**RAN binding protein 1 (RANBP1), Macaca fascicularis [A0A2K5WQQ1]**

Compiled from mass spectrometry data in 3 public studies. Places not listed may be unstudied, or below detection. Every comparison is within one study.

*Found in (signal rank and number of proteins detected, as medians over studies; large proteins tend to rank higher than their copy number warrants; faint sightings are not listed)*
cerebral cortex: #1500 of 5300 (1 study)
spinal cord: #1900 of 5200 (1 study)
liver: #2600 of 4300 (1 study)

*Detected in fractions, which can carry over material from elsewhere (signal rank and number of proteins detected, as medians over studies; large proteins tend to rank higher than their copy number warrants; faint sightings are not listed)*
cerebral cortex, synaptosomes: #620 of 7900 (1 study)